## Xenopus laevis cep350.L – Centrosome-associated protein 350 isoform X1

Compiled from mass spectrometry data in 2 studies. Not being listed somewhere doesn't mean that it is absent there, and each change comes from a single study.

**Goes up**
Xenopus laevis A6-MCI kidney epithelial cells (inducible Multicilin); dexamethasone (16 h) vs not induced: quantified only in 16 h (n=3)
Xenopus laevis A6-MCI kidney epithelial cells (inducible Multicilin); dexamethasone (24 h) vs not induced: quantified only in 24 h (n=3)
Xenopus laevis A6-MCI kidney epithelial cells (inducible Multicilin); dexamethasone (72 h) vs not induced: quantified only in 72 h (n=3)

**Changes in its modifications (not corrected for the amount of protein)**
T346 phosphorylation (A0A974D6B2): progesterone-matured Xenopus laevis oocytes injected with HA-TRIM21 mRNA; Gwl depletion vs control antibody, at germinal vesicle breakdown: 10x lower (n=5)